## Bos taurus cAMP-dependent protein kinase type II-beta regulatory subunit (PRKAR2B)

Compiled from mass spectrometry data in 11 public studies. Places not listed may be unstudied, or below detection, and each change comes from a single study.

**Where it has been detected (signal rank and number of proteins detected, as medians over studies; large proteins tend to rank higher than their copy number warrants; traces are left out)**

- submandibular gland | rank 300 of 3100 (1 study)
- cerebral cortex | rank 200 of 1200 (1 study)
- cumulus cells | rank 320 of 2100 (1 study)
- testis | rank 730 of 4400 (1 study)
- arcuate nucleus | rank 1100 of 4300 (1 study)
- corpus luteum | rank 840 of 1700 (1 study)
- kidney | rank 1600 of 5200 (1 study)
- granulosa cells | rank 1900 of 4100 (1 study)
- anterior pituitary | rank 1800 of 3800 (1 study)
- myoblasts | rank 2800 of 4800 (1 study)

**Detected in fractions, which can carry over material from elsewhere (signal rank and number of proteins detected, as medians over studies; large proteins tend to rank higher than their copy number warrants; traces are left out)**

- ovarian cortex, decellularized extracellular matrix | rank 300 of 1900 (1 study)
- ovarian medulla, decellularized extracellular matrix | rank 340 of 2200 (1 study)

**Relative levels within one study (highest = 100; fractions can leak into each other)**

- ovarian cortex decellularized extracellular matrix 100, ovarian medulla decellularized extracellular matrix 88, endometrium decellularized extracellular matrix 27, oviduct decellularized extracellular matrix 21

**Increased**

- estrous cycle day 8-12 vs day 5-7, in corpus luteum of German Fleckvieh dairy cows: 1.5x (n=8)